== Rattus norvegicus Rsl1d1l1 – Ribosomal L1 domain-containing protein 1-like ==

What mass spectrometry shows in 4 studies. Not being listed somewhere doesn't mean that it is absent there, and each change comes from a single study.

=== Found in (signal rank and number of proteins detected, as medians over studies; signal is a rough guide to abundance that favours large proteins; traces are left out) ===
• heart primordium [#1400 of 7200 (1 study)]
• primitive heart tube [#1800 of 7100 (1 study)]
• neurointermediate lobe of pituitary [#1800 of 7000 (1 study)]
• heart [#3100 of 6700 (1 study)]
• left ventricle [#3500 of 5400 (1 study)]
• right atrium [#3700 of 5700 (1 study)]
• left atrium [#3800 of 5600 (1 study)]